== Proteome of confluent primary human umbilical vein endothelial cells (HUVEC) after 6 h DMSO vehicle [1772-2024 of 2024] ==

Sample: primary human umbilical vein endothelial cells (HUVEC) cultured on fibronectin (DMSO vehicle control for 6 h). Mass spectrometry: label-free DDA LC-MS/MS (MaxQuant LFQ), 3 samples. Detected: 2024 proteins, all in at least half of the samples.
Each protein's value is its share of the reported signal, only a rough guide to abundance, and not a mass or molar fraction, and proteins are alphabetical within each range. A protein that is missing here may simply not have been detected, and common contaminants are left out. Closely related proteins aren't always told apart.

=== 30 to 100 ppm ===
{"gene_name": "ABHD14B", "description": "Putative protein-lysine deacylase ABHD14B"}
{"gene_name": "ABI3", "description": "ABI gene family member 3"}
{"gene_name": "ACAP2", "description": "Arf-GAP with coiled-coil, ANK repeat and PH domain-containing protein 2"}
{"gene_name": "ACTR10", "description": "Actin-related protein 10"}
{"gene_name": "ADAM9", "description": "Disintegrin and metalloproteinase domain-containing protein 9"}
{"gene_name": "ADD1", "description": "Alpha-adducin"}
{"gene_name": "AIDA", "description": "Axin interactor, dorsalization-associated protein"}
{"gene_name": "AKT1", "description": "RAC-alpha serine/threonine-protein kinase"}
{"gene_name": "ALDH3A2", "description": "Aldehyde dehydrogenase family 3 member A2"}
{"gene_name": "ALDH4A1", "description": "Delta-1-pyrroline-5-carboxylate dehydrogenase, mitochondrial"}
{"gene_name": "ALG5", "description": "Dolichyl-phosphate beta-glucosyltransferase"}
{"gene_name": "ANKRD17", "description": "Ankyrin repeat domain-containing protein 17"}
{"gene_name": "APPL1", "description": "DCC-interacting protein 13-alpha"}
{"gene_name": "ARFGAP1", "description": "ADP-ribosylation factor GTPase-activating protein 1"}
{"gene_name": "ARHGAP29", "description": "Rho GTPase-activating protein 29"}
{"gene_name": "ARIH1", "description": "E3 ubiquitin-protein ligase ARIH1"}
{"gene_name": "ASAP2", "description": "Arf-GAP with SH3 domain, ANK repeat and PH domain-containing protein 2"}
{"gene_name": "ASL", "description": "Argininosuccinate lyase"}
{"gene_name": "ATG5", "description": "Autophagy protein 5"}
{"gene_name": "BCL10", "description": "B-cell lymphoma/leukemia 10"}
{"gene_name": "BPNT2", "description": "Golgi-resident adenosine 3',5'-bisphosphate 3'-phosphatase"}
{"gene_name": "CAMK2D", "description": "Calcium/calmodulin-dependent protein kinase type II subunit delta"}
{"gene_name": "CDK5RAP3", "description": "CDK5 regulatory subunit-associated protein 3"}
{"gene_name": "CLIP1", "description": "CAP-Gly domain-containing linker protein 1"}
{"gene_name": "CRELD2", "description": "Protein disulfide isomerase CRELD2"}
{"gene_name": "CRIM1", "description": "Cysteine-rich motor neuron 1 protein"}
{"gene_name": "CRYBG1", "description": "Beta/gamma crystallin domain-containing protein 1"}
{"gene_name": "CSRP2", "description": "Cysteine and glycine-rich protein 2"}
{"gene_name": "DAG1", "description": "Dystroglycan 1"}
{"gene_name": "DARS2", "description": "Aspartate--tRNA ligase, mitochondrial"}
{"gene_name": "DDB2", "description": "DNA damage-binding protein 2"}
{"gene_name": "DDX3Y", "description": "ATP-dependent RNA helicase DDX3Y"}
{"gene_name": "DHRS4", "description": "Dehydrogenase/reductase SDR family member 4"}
{"gene_name": "DHX29", "description": "ATP-dependent RNA helicase DHX29"}
{"gene_name": "DNMBP", "description": "Dynamin-binding protein"}
{"gene_name": "DNPEP", "description": "Aspartyl aminopeptidase"}
{"gene_name": "EEF2K", "description": "Eukaryotic elongation factor 2 kinase"}
{"gene_name": "EIF2D", "description": "Eukaryotic translation initiation factor 2D"}
{"gene_name": "ELAC2", "description": "Zinc phosphodiesterase ELAC protein 2"}
{"gene_name": "EOGT", "description": "EGF domain-specific O-linked N-acetylglucosamine transferase"}
{"gene_name": "EPB41L2", "description": "Band 4.1-like protein 2"}
{"gene_name": "ERC1", "description": "ELKS/Rab6-interacting/CAST family member 1"}
{"gene_name": "FAM114A2", "description": "Protein FAM114A2"}
{"gene_name": "FGD5", "description": "FYVE, RhoGEF and PH domain-containing protein 5"}
{"gene_name": "FKBP15", "description": "FK506-binding protein 15"}
{"gene_name": "FLI1", "description": "Friend leukemia integration 1 transcription factor"}
{"gene_name": "FLOT1", "description": "Flotillin-1"}
{"gene_name": "FLRT2", "description": "Leucine-rich repeat transmembrane protein FLRT2"}
{"gene_name": "FNBP1L", "description": "Formin-binding protein 1-like"}
{"gene_name": "FOCAD", "description": "Focadhesin"}
{"gene_name": "FOXK1", "description": "Forkhead box protein K1"}
{"gene_name": "FXR2", "description": "RNA-binding protein FXR2"}
{"gene_name": "GADD45GIP1", "description": "Large ribosomal subunit protein mL64"}
{"gene_name": "GIT2", "description": "ARF GTPase-activating protein GIT2"}
{"gene_name": "GMDS", "description": "GDP-mannose 4,6 dehydratase"}
{"gene_name": "GOLGA2", "description": "Golgin subfamily A member 2"}
{"gene_name": "GOLIM4", "description": "Golgi integral membrane protein 4"}
{"gene_name": "GRB10", "description": "Growth factor receptor-bound protein 10"}
{"gene_name": "HDAC7", "description": "Histone deacetylase 7"}
{"gene_name": "HECTD1", "description": "E3 ubiquitin-protein ligase HECTD1"}
{"gene_name": "HMGCS1", "description": "Hydroxymethylglutaryl-CoA synthase, cytoplasmic"}
{"gene_name": "HP1BP3", "description": "Heterochromatin protein 1-binding protein 3"}
{"gene_name": "IDI1", "description": "Isopentenyl-diphosphate Delta-isomerase 1"}
{"gene_name": "IGFBP4", "description": "Insulin-like growth factor-binding protein 4"}
{"gene_name": "ILVBL", "description": "2-hydroxyacyl-CoA lyase 2"}
{"gene_name": "INPP5D", "description": "Phosphatidylinositol 3,4,5-trisphosphate 5-phosphatase 1"}
{"gene_name": "KIF1B/KIF1C/KIF1A", "description": "Kinesin-like protein KIF1B"}
{"gene_name": "LOXL2", "description": "Lysyl oxidase homolog 2"}
{"gene_name": "LPCAT1", "description": "Lysophosphatidylcholine acyltransferase 1"}
{"gene_name": "LRBA", "description": "Lipopolysaccharide-responsive and beige-like anchor protein"}
{"gene_name": "LRRC8C", "description": "Volume-regulated anion channel subunit LRRC8C"}
{"gene_name": "LUC7L", "description": "Putative RNA-binding protein Luc7-like 1"}
{"gene_name": "LUC7L3", "description": "Luc7-like protein 3"}
{"gene_name": "LUZP1", "description": "Leucine zipper protein 1"}
{"gene_name": "LZTFL1", "description": "Leucine zipper transcription factor-like protein 1"}
{"gene_name": "MAP7D1", "description": "MAP7 domain-containing protein 1"}
{"gene_name": "MCCC2", "description": "Methylcrotonoyl-CoA carboxylase beta chain, mitochondrial"}
{"gene_name": "MPRIP", "description": "Myosin phosphatase Rho-interacting protein"}
{"gene_name": "MRE11", "description": "Double-strand break repair protein MRE11"}
{"gene_name": "MRI1", "description": "Methylthioribose-1-phosphate isomerase"}
{"gene_name": "MRPL46", "description": "Large ribosomal subunit protein mL46"}
{"gene_name": "MRPS2", "description": "Small ribosomal subunit protein uS2m"}
{"gene_name": "MRPS27", "description": "Small ribosomal subunit protein mS27"}
{"gene_name": "MRPS9", "description": "Small ribosomal subunit protein uS9m"}
{"gene_name": "MTX1", "description": "Metaxin-1"}
{"gene_name": "NDUFB4", "description": "NADH dehydrogenase [ubiquinone] 1 beta subcomplex subunit 4"}
{"gene_name": "NDUFS6", "description": "NADH dehydrogenase [ubiquinone] iron-sulfur protein 6, mitochondrial"}
{"gene_name": "NIPSNAP1", "description": "Protein NipSnap homolog 1"}
{"gene_name": "NT5DC2", "description": "5'-nucleotidase domain-containing protein 2"}
{"gene_name": "NUP155", "description": "Nuclear pore complex protein Nup155"}
{"gene_name": "OPTN", "description": "Optineurin"}
{"gene_name": "OSBPL9", "description": "Oxysterol-binding protein-related protein 9"}
{"gene_name": "OVCA2", "description": "Esterase OVCA2"}
{"gene_name": "OXA1L", "description": "Mitochondrial inner membrane protein OXA1L"}
{"gene_name": "PANK4", "description": "4'-phosphopantetheine phosphatase"}
{"gene_name": "PCYT1A", "description": "Choline-phosphate cytidylyltransferase A"}
{"gene_name": "PCYT2", "description": "Ethanolamine-phosphate cytidylyltransferase"}
{"gene_name": "PDS5A", "description": "Sister chromatid cohesion protein PDS5 homolog A"}
{"gene_name": "PEF1", "description": "Peflin"}
{"gene_name": "PEX14", "description": "Peroxisomal membrane protein PEX14"}
{"gene_name": "PHF5A", "description": "PHD finger-like domain-containing protein 5A"}
{"gene_name": "PHF6", "description": "PHD finger protein 6"}
{"gene_name": "PIGT", "description": "GPI-anchor transamidase component PIGT"}
{"gene_name": "PKN2", "description": "Serine/threonine-protein kinase N2"}
{"gene_name": "PLCB3", "description": "1-phosphatidylinositol 4,5-bisphosphate phosphodiesterase beta-3"}
{"gene_name": "PNKP", "description": "Bifunctional polynucleotide phosphatase/kinase"}
{"gene_name": "POLDIP2", "description": "Polymerase delta-interacting protein 2"}
{"gene_name": "PPP4R1", "description": "Serine/threonine-protein phosphatase 4 regulatory subunit 1"}
{"gene_name": "PRKAA1", "description": "5'-AMP-activated protein kinase catalytic subunit alpha-1"}
{"gene_name": "PRPF31", "description": "U4/U6 small nuclear ribonucleoprotein Prp31"}
{"gene_name": "PTCD3", "description": "Small ribosomal subunit protein mS39"}
{"gene_name": "RAB32", "description": "Ras-related protein Rab-32"}
{"gene_name": "RABGAP1", "description": "Rab GTPase-activating protein 1"}
{"gene_name": "RAPH1", "description": "Ras-associated and pleckstrin homology domains-containing protein 1"}
{"gene_name": "RBM25", "description": "RNA-binding protein 25"}
{"gene_name": "RIMOC1", "description": "RAB7A-interacting MON1-CCZ1 complex subunit 1"}
{"gene_name": "RRM2B", "description": "Ribonucleoside-diphosphate reductase subunit M2 B"}
{"gene_name": "RTF2", "description": "Replication termination factor 2"}
{"gene_name": "SARS2", "description": "Serine--tRNA ligase, mitochondrial"}
{"gene_name": "SEC23B", "description": "Protein transport protein Sec23B"}
{"gene_name": "SEL1L", "description": "Protein sel-1 homolog 1"}
{"gene_name": "SH3D19", "description": "SH3 domain-containing protein 19"}
{"gene_name": "SHMT1", "description": "Serine hydroxymethyltransferase, cytosolic"}
{"gene_name": "SLC25A12", "description": "Electrogenic aspartate/glutamate antiporter SLC25A12, mitochondrial"}
{"gene_name": "SLC25A22/SLC25A18", "description": "Mitochondrial glutamate carrier 1"}
{"gene_name": "SLFN11/SLFN13", "description": "Schlafen family member 11"}
{"gene_name": "SMARCA4", "description": "SWI/SNF-related matrix-associated actin-dependent regulator of chromatin subfamily A member 4"}
{"gene_name": "SMARCC2", "description": "SWI/SNF complex subunit SMARCC2"}
{"gene_name": "SMC1A", "description": "Structural maintenance of chromosomes protein 1A"}
{"gene_name": "SMC3", "description": "Structural maintenance of chromosomes protein 3"}
{"gene_name": "SNAP29", "description": "Synaptosomal-associated protein 29"}
{"gene_name": "SPATS2L", "description": "SPATS2-like protein"}
{"gene_name": "SPR", "description": "Sepiapterin reductase"}
{"gene_name": "STK38L", "description": "Serine/threonine-protein kinase 38-like"}
{"gene_name": "STXBP1", "description": "Syntaxin-binding protein 1"}
{"gene_name": "STXBP3", "description": "Syntaxin-binding protein 3"}
{"gene_name": "SYAP1", "description": "Synapse-associated protein 1"}
{"gene_name": "TBC1D5", "description": "TBC1 domain family member 5"}
{"gene_name": "TBL2", "description": "Transducin beta-like protein 2"}
{"gene_name": "TECR", "description": "Very-long-chain enoyl-CoA reductase"}
{"gene_name": "TES", "description": "Testin"}
{"gene_name": "TEX264", "description": "Testis-expressed protein 264"}
{"gene_name": "THRAP3", "description": "Thyroid hormone receptor-associated protein 3"}
{"gene_name": "THYN1", "description": "Thymocyte nuclear protein 1"}
{"gene_name": "TINAGL1", "description": "Tubulointerstitial nephritis antigen-like"}
{"gene_name": "TOMM40", "description": "Mitochondrial import receptor subunit TOM40 homolog"}
{"gene_name": "TRIP10", "description": "Cdc42-interacting protein 4"}
{"gene_name": "TRIP4", "description": "Activating signal cointegrator 1"}
{"gene_name": "TUBGCP2", "description": "Gamma-tubulin complex component 2"}
{"gene_name": "UBLCP1", "description": "Ubiquitin-like domain-containing CTD phosphatase 1"}
{"gene_name": "UPP1", "description": "Uridine phosphorylase 1"}
{"gene_name": "VPS11", "description": "Vacuolar protein sorting-associated protein 11 homolog"}
{"gene_name": "VPS53", "description": "Vacuolar protein sorting-associated protein 53 homolog"}
{"gene_name": "WASHC2C", "description": "WASH complex subunit 2C"}
{"gene_name": "XPO4", "description": "Exportin-4"}
{"gene_name": "ZC3HAV1L", "description": "Zinc finger CCCH-type antiviral protein 1-like"}

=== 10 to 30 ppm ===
{"symbol": "ABCF3", "name": "ATP-binding cassette sub-family F member 3"}
{"symbol": "ADAM17", "name": "Disintegrin and metalloproteinase domain-containing protein 17"}
{"symbol": "ALDOC", "name": "Fructose-bisphosphate aldolase C"}
{"symbol": "ARAP3", "name": "Arf-GAP with Rho-GAP domain, ANK repeat and PH domain-containing protein 3"}
{"symbol": "ARID1A", "name": "AT-rich interactive domain-containing protein 1A"}
{"symbol": "ARMC6", "name": "Armadillo repeat-containing protein 6"}
{"symbol": "ATP6V1H", "name": "V-type proton ATPase subunit H"}
{"symbol": "ATP8B1", "name": "Phospholipid-transporting ATPase IC"}
{"symbol": "ATXN2", "name": "Ataxin-2"}
{"symbol": "CD34", "name": "Hematopoietic progenitor cell antigen CD34"}
{"symbol": "CDK9", "name": "Cyclin-dependent kinase 9"}
{"symbol": "CIRBP", "name": "Cold-inducible RNA-binding protein"}
{"symbol": "COG5", "name": "Conserved oligomeric Golgi complex subunit 5"}
{"symbol": "COLEC12", "name": "Collectin-12"}
{"symbol": "DCTPP1", "name": "dCTP pyrophosphatase 1"}
{"symbol": "DNMT1", "name": "DNA (cytosine-5)-methyltransferase 1"}
{"symbol": "DRG2", "name": "Developmentally-regulated GTP-binding protein 2"}
{"symbol": "EDC3", "name": "Enhancer of mRNA-decapping protein 3"}
{"symbol": "EEF1E1", "name": "Eukaryotic translation elongation factor 1 epsilon-1"}
{"symbol": "EFNB1", "name": "Ephrin-B1"}
{"symbol": "ELMO2", "name": "Engulfment and cell motility protein 2"}
{"symbol": "ESYT2", "name": "Extended synaptotagmin-2"}
{"symbol": "EXOC3", "name": "Exocyst complex component 3"}
{"symbol": "FMR1", "name": "Fragile X messenger ribonucleoprotein 1"}
{"symbol": "GSDMD", "name": "Gasdermin-D"}
{"symbol": "HIP1", "name": "Huntingtin-interacting protein 1"}
{"symbol": "HLA-E", "name": "HLA class I histocompatibility antigen, alpha chain E"}
{"symbol": "HNRNPH3", "name": "Heterogeneous nuclear ribonucleoprotein H3"}
{"symbol": "JAK1", "name": "Tyrosine-protein kinase JAK1"}
{"symbol": "KIF4A", "name": "Chromosome-associated kinesin KIF4A"}
{"symbol": "LGALS9/LGALS9B/LGALS9C", "name": "Galectin-9"}
{"symbol": "LMNB1", "name": "Lamin-B1"}
{"symbol": "MIA3", "name": "Transport and Golgi organization protein 1 homolog"}
{"symbol": "MIPEP", "name": "Mitochondrial intermediate peptidase"}
{"symbol": "MRPL28", "name": "Large ribosomal subunit protein bL28m"}
{"symbol": "MRPL30", "name": "Large ribosomal subunit protein uL30m"}
{"symbol": "MRPS11", "name": "Small ribosomal subunit protein uS11m"}
{"symbol": "MTA1", "name": "Metastasis-associated protein MTA1"}
{"symbol": "MYO9B", "name": "Unconventional myosin-IXb"}
{"symbol": "NAPG", "name": "Gamma-soluble NSF attachment protein"}
{"symbol": "NCBP2", "name": "Nuclear cap-binding protein subunit 2"}
{"symbol": "NCOA7", "name": "Nuclear receptor coactivator 7"}
{"symbol": "NHLRC2", "name": "NHL repeat-containing protein 2"}
{"symbol": "NUB1", "name": "NEDD8 ultimate buster 1"}
{"symbol": "NUDT2", "name": "Bis(5'-nucleosyl)-tetraphosphatase [asymmetrical]"}
{"symbol": "NUDT3", "name": "Diphosphoinositol polyphosphate phosphohydrolase 1"}
{"symbol": "NUP214", "name": "Nuclear pore complex protein Nup214"}
{"symbol": "OGT", "name": "UDP-N-acetylglucosamine--peptide N-acetylglucosaminyltransferase 110 kDa subunit"}
{"symbol": "PAK4", "name": "Serine/threonine-protein kinase PAK 4"}
{"symbol": "PARP4", "name": "Protein mono-ADP-ribosyltransferase PARP4"}
{"symbol": "POLR2A", "name": "DNA-directed RNA polymerase II subunit RPB1"}
{"symbol": "POP1", "name": "Ribonucleases P/MRP protein subunit POP1"}
{"symbol": "PPP2R5A", "name": "Serine/threonine-protein phosphatase 2A 56 kDa regulatory subunit alpha isoform"}
{"symbol": "PRPF6", "name": "Pre-mRNA-processing factor 6"}
{"symbol": "PRPF8", "name": "Pre-mRNA-processing-splicing factor 8"}
{"symbol": "PRPSAP1", "name": "Phosphoribosyl pyrophosphate synthase-associated protein 1"}
{"symbol": "PSMB10", "name": "Proteasome subunit beta type-10"}
{"symbol": "PURB", "name": "Transcriptional regulator protein Pur-beta"}
{"symbol": "RAB12", "name": "Ras-related protein Rab-12"}
{"symbol": "RAB5A", "name": "Ras-related protein Rab-5A"}
{"symbol": "RALGAPA2", "name": "Ral GTPase-activating protein subunit alpha-2"}
{"symbol": "RFC3", "name": "Replication factor C subunit 3"}
{"symbol": "RIN2", "name": "Ras and Rab interactor 2"}
{"symbol": "RPL37", "name": "Large ribosomal subunit protein eL37"}
{"symbol": "RRAGC", "name": "Ras-related GTP-binding protein C"}
{"symbol": "SAAL1", "name": "Protein SAAL1"}
{"symbol": "SETD3", "name": "Actin-histidine N-methyltransferase"}
{"symbol": "SH3BP4", "name": "SH3 domain-binding protein 4"}
{"symbol": "SHPK", "name": "Sedoheptulokinase"}
{"symbol": "SLC4A1AP", "name": "Kanadaptin"}
{"symbol": "SPATS2", "name": "Spermatogenesis-associated serine-rich protein 2"}
{"symbol": "SRA1", "name": "Steroid receptor RNA activator 1"}
{"symbol": "SRSF4", "name": "Serine/arginine-rich splicing factor 4"}
{"symbol": "STAU2", "name": "Double-stranded RNA-binding protein Staufen homolog 2"}
{"symbol": "STIM1", "name": "Stromal interaction molecule 1"}
{"symbol": "STK3", "name": "Serine/threonine-protein kinase 3"}
{"symbol": "TAF15", "name": "TATA-binding protein-associated factor 2N"}
{"symbol": "TANC1", "name": "Protein TANC1"}
{"symbol": "TBC1D9B", "name": "TBC1 domain family member 9B"}
{"symbol": "TFPI", "name": "Tissue factor pathway inhibitor"}
{"symbol": "TMA7", "name": "Translation machinery-associated protein 7"}
{"symbol": "TMCC3", "name": "Transmembrane and coiled-coil domain protein 3"}
{"symbol": "TRIM33", "name": "E3 ubiquitin-protein ligase TRIM33"}
{"symbol": "TRIP12", "name": "E3 ubiquitin-protein ligase TRIP12"}
{"symbol": "TRIR", "name": "Telomerase RNA component interacting RNase"}
{"symbol": "TRMT1", "name": "tRNA (guanine(26)-N(2))-dimethyltransferase"}
{"symbol": "UACA", "name": "Uveal autoantigen with coiled-coil domains and ankyrin repeats"}
{"symbol": "UHRF2", "name": "E3 ubiquitin-protein ligase UHRF2"}
{"symbol": "UQCRQ", "name": "Cytochrome b-c1 complex subunit 8"}
{"symbol": "USP48", "name": "Ubiquitin carboxyl-terminal hydrolase 48"}
{"symbol": "USP8", "name": "Ubiquitin carboxyl-terminal hydrolase 8"}
{"symbol": "VPS18", "name": "Vacuolar protein sorting-associated protein 18 homolog"}
{"symbol": "VPS33A", "name": "Vacuolar protein sorting-associated protein 33A"}
{"symbol": "WDR44", "name": "WD repeat-containing protein 44"}
{"symbol": "ZC3H4", "name": "Zinc finger CCCH domain-containing protein 4"}
{"symbol": "ZPR1", "name": "Zinc finger protein ZPR1"}

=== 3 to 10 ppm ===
{"gene": "ABR", "protein": "Active breakpoint cluster region-related protein"}